## Uncharacterized protein YydD (yydD) in Bacillus subtilis

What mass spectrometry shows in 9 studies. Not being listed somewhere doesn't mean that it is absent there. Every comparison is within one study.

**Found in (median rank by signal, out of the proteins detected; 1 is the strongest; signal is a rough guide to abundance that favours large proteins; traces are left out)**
- pellicle biofilm: #480 of 2500 (1 study)
- cultured cells: #610 of 1700 (6 studies, 310 to 1000)
- spores and germinating cells: #910 of 1500 (1 study)

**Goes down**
- subtilin-induced IsaA production (2 h) vs non-induced [cytosolic fraction of Bacillus subtilis 168 carrying pRAG3::isaA grown in LB medium]: quantified only in non-induced (n=3)